Title: CD2BP2 (CD2 cytoplasmic tail binding protein 2) in Bos taurus

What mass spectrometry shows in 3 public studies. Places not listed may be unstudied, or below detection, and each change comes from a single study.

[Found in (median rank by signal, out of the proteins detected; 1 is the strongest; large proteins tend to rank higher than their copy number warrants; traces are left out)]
* testis; rank 1500 of 4400 (1 study)
* MDBK cells; rank 1700 of 3100 (1 study)
* MDBK cells (Bos taurus with Caprine alphaherpesvirus 1); rank 1700 of 3100 (1 study)
* myoblasts; rank 2300 of 4800 (1 study)

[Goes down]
* conventional differentiation medium vs undifferentiated myoblasts in myoblast medium, in primary bovine myoblast lines derived from skeletal muscle and expanded in culture: 1.8x (n=2)